Title: SAOUHSC_00845 – UPF0337 protein SAOUHSC_00845, Staphylococcus aureus [Q2FZY9]

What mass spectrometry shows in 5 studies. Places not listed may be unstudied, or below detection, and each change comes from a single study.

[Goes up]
- stationary phase vs exponential phase — Staphylococcus aureus NCTC8325 cultures in Mueller-Hinton broth — 5.9× (n=4)
- A549 cell infection environment vs TSB medium — ciprofloxacin-resistant Staphylococcus aureus (strain NCTC 8325 background) — 2.6× (n=3)

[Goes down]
- A549 cell infection environment vs TSB medium — ciprofloxacin-sensitive Staphylococcus aureus (strain NCTC 8325 background) — 2.3× (n=3)
- ciprofloxacin-resistant vs ciprofloxacin-sensitive strain, both in TSB medium — ciprofloxacin-resistant Staphylococcus aureus (strain NCTC 8325 background) vs ciprofloxacin-sensitive Staphylococcus aureus (strain NCTC 8325 background) — 4.3× (n=3)
- monensin-resistant mutant 2 vs susceptible parent strain — Staphylococcus aureus USA300 JE2 strains grown in Mueller-Hinton broth — 4× (n=2)
- monensin-resistant mutant 3 vs susceptible parent strain — Staphylococcus aureus USA300 JE2 strains grown in Mueller-Hinton broth — 1.9× (n=2)
- monensin-resistant mutant 4 vs susceptible parent strain — Staphylococcus aureus USA300 JE2 strains grown in Mueller-Hinton broth — 4.9× (n=2)
- 3.13 µM I16 vs DMSO, exponential phase — Staphylococcus aureus NCTC 8325 cultures in exponential growth phase — 1.8× (n=3)
- 3.13 µM I16 vs DMSO, stationary phase — Staphylococcus aureus NCTC 8325 cultures in stationary growth phase — 2.1× (n=3)

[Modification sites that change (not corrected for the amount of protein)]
- S5 phosphorylation (Q2FZY9): stp deletion vs wild type — Staphylococcus aureus cultures exposed to acidic DMEM — 3.4× higher (n=4)
- T22 phosphorylation (Q2FZY9): stp deletion vs wild type — Staphylococcus aureus cultures exposed to acidic DMEM — 11× higher (n=4)
- T52 phosphorylation (Q2FZY9): stp deletion vs wild type, both at pH 5.5 — Staphylococcus aureus NCTC 8325 cells — 17× higher (n=4)